## Bmal2 (Basic helix-loop-helix ARNT-like protein 2), Mus musculus

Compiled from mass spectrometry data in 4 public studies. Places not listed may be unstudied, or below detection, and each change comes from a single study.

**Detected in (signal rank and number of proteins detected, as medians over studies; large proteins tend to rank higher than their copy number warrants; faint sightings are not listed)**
  C2C12 cells [#1600 of 7200 (1 study)]
  cone photoreceptors [#730 of 1100 (1 study)]

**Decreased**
  liver of C57BL/6J mice | 4 weeks vs 1 week of age | 2.8-fold (n=10)
  lung of adult C57BL/6J mice | Adh5 knockout vs wild type, both bleomycin-treated | 1.3-fold (n=3)